Xenopus laevis ATP synthase subunit beta (atp5f1b.L)

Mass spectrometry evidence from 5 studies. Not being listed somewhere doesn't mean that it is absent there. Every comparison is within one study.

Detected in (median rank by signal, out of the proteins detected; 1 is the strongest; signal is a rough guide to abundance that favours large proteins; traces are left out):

animal cap blastomeres | rank 17 of 740 (1 study)
blastomeres | rank 9 of 100 (1 study)
D11 blastomere | rank 37 of 430 (1 study)
oocytes | rank 2500 of 5100 (1 study)

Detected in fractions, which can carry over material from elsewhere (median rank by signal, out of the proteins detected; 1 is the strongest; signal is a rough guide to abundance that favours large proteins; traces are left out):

D11 blastomere, aspirated subcellular portion | rank 35 of 1200 (1 study)
egg extract, sucrose gradient fraction | rank 140 of 2000 (1 study)